Title: RBSK Ribokinase, Arabidopsis thaliana [A1A6H3]

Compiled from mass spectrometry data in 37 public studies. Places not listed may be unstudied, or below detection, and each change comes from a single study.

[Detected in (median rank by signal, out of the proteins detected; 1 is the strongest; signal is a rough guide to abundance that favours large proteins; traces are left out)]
* seed: rank 1800 of 7800 (1 study)
* dry seed: rank 1200 of 2800 (1 study)
* root: rank 2000 of 5700 (6 studies, 1700 to 3100)
* cultured cells: rank 1900 of 5100 (2 studies, 1200 to 2600)
* seedling: rank 1900 of 5000 (11 studies, middle half 1800 to 2600)
* leaf epidermis: rank 1700 of 3700 (1 study)
* leaf: rank 1600 of 3300 (4 studies, 1100 to 2300)
* whole plant: rank 2100 of 4600 (5 studies, 1600 to 6000)
* mature pollen: rank 2100 of 3700 (1 study)
* rosette: rank 2000 of 3100 (4 studies, 920 to 2800)
* cell suspension culture: rank 2500 of 4800 (1 study)
* shoot: rank 2600 of 5200 (4 studies, 1400 to 3100)

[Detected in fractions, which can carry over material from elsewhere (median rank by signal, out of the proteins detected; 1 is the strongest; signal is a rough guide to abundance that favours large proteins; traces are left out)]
* seed, monosomes: rank 1900 of 6300 (1 study)

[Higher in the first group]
* carbon starvation vs control with carbon — Arabidopsis thaliana Col-0 plants — 1.8× (n=4)
* nitrogen starvation vs control with nitrogen — Arabidopsis thaliana Col-0 plants — 1.5× (n=4)
* nitrogen starvation vs control with nitrogen, in atg5 knockout — Arabidopsis thaliana plants — 1.7× (n=4)
* nitrogen starvation vs control with nitrogen, in atg7 knockout — Arabidopsis thaliana plants — 1.7× (n=4)
* nitrogen starvation vs control with nitrogen, in atg8 nine-gene mutant — Arabidopsis thaliana plants — 1.6× (n=4)

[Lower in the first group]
* imbibed (48 h) vs freshly harvested seeds, polysomal fraction — seeds of Arabidopsis thaliana accession Col-0 — 4.2× (n=3)